Central carbon intermediates and adenine nucleotides in anaerobically growing wild-type Escherichia coli K-12

Wild-type Escherichia coli K-12 MG1655 was grown without oxygen on glucose minimal medium in a bioreactor and sampled in exponential phase. Extracts were spiked with a 13C-labelled internal standard and analysed by HILIC mass spectrometry in negative ion mode. The targeted panel covers glycolytic and pentose phosphate intermediates, TCA-cycle acids, and ATP, ADP and AMP.

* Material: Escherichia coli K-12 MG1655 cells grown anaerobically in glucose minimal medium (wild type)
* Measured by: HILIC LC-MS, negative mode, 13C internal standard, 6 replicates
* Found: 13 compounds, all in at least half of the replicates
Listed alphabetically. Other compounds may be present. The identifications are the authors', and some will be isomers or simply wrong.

2-Oxoglutaric acid; ADP; AMP; ATP; Citric acid; Fructose 1,6-bisphosphate; Fructose 6-phosphate; Fumaric acid; Glucose 6-phosphate; Glyceric acid 3-phosphate; Malic acid; Phosphoenolpyruvic acid; Ribose 5-phosphate.

This is a targeted panel listed without ranking. Under fermentation the TCA cycle is thought to run as two separate branches rather than a full cycle, which is relevant when reading citrate, 2-oxoglutarate, fumarate and malate. The six replicates are three biological cultures, each measured twice.